**LOC100782529, Tr-type G domain-containing protein, Glycine max**

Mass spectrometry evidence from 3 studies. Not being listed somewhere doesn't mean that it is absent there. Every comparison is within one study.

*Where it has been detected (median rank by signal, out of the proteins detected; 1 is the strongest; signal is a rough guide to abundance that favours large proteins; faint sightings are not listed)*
root [rank 2000 of 5500 (1 study)]
leaf [rank 2300 of 7200 (1 study)]
alternative protein food [rank 2700 of 4300 (1 study)]

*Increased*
flooding (2 days) vs non-flooded, in wild type [roots including hypocotyl of 4-day-old soybean seedlings, cultivar Enrei]: 1.6-fold (n=3)